## Cricetulus griseus I79_020563 (RNA transcription, translation and transport factor protein)

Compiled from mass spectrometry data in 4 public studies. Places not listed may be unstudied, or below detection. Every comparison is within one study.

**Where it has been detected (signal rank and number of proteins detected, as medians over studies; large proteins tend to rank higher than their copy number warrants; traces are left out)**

• CHO-K1GS cells; no. 910 of 4700 (1 study)
• CHO-K1 cells; no. 1200 of 4400 (3 studies, 790 to 2100)

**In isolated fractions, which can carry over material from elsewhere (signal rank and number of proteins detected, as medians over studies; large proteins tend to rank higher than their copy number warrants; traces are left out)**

• CHO cells, subcellular fractions pooled; no. 700 of 4600 (1 study)